== VAPB – Vesicle-associated membrane protein-associated protein B in Sus scrofa ==

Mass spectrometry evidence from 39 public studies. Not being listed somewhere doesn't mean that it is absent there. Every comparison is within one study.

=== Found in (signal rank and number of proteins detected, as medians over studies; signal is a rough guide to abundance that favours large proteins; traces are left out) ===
fermented sausage (Sus scrofa with Lactococcus lactis) | rank 130 of 1900 (1 study)
left atrium | rank 310 of 5200 (1 study)
cecum | rank 270 of 3500 (1 study)
IPEC-J2 cells | rank 220 of 2000 (1 study)
IPEC-J2 cells (Sus scrofa with Salmonella enterica) | rank 220 of 2100 (1 study)
right ventricle | rank 360 of 5000 (1 study)
right atrium | rank 370 of 5200 (1 study)
pancreas | rank 460 of 6500 (2 studies, 420 to 490)
stomach fundus | rank 290 of 2400 (1 study)
left ventricle | rank 430 of 5000 (1 study)
proximal colon | rank 360 of 3500 (1 study)
distal colon | rank 350 of 3200 (1 study)
jejunum | rank 390 of 3500 (1 study)
granulosa cells | rank 410 of 3700 (2 studies, 370 to 450)
stomach pylorus | rank 410 of 3000 (1 study)
pituitary gland | rank 640 of 6400 (1 study)
endometrium | rank 580 of 5100 (1 study)
pancreatic ductal organoids | rank 780 of 8300 (1 study)
caudate nucleus | rank 660 of 5100 (1 study)
glomerulus | rank 350 of 1400 (1 study)
sperm | rank 390 of 1700 (1 study)
cerebral cortex | rank 640 of 4600 (1 study)
anterior pituitary cells | rank 820 of 6400 (1 study)
heart | rank 440 of 1700 (3 studies, 370 to 640)
duodenum | rank 650 of 3500 (1 study)
adenohypophysis | rank 570 of 2600 (1 study)
heart left ventricle | rank 560 of 2400 (2 studies, 540 to 580)
ileum | rank 690 of 3300 (1 study)
liver | rank 760 of 3700 (2 studies, 640 to 890)
longissimus dorsi muscle | rank 900 of 5100 (1 study)
liver | rank 520 of 1500 (1 study)
skeletal muscle (upper arm) | rank 580 of 1600 (1 study)
skeletal muscle (thigh) | rank 610 of 1700 (1 study)
lung | rank 1000 of 4600 (1 study)
skeletal muscle | rank 720 of 2100 (3 studies, 590 to 1100)
retina | rank 400 of 650 (1 study)
kidney | rank 930 of 3300 (1 study)
sperm | rank 740 of 1800 (1 study)
lung lower lobe | rank 1000 of 3200 (1 study)
airway leukocytes | rank 920 of 2400 (1 study)
lung upper lobe | rank 1000 of 2900 (1 study)
jejunum | rank 720 of 1300 (1 study)
peripheral blood mononuclear cells | rank 1100 of 2800 (1 study)
jejunum (Sus scrofa domesticus with Porcine epidemic diarrhea virus) | rank 780 of 1300 (1 study)
lung | rank 1400 of 4200 (2 studies, 1400 to 1500)
breast | rank 1100 of 2200 (1 study)
vocal fold | rank 1000 of 1600 (1 study)
muscle satellite cells | rank 1700 of 2700 (1 study)

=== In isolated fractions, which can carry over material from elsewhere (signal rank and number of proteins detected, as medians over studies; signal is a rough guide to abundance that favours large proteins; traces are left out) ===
gastric parietal cells, stimulation-associated vesicles | rank 240 of 2400 (1 study)
gastric parietal cells, tubulovesicles | rank 290 of 2400 (1 study)
liver, cytosol | rank 300 of 1300 (1 study)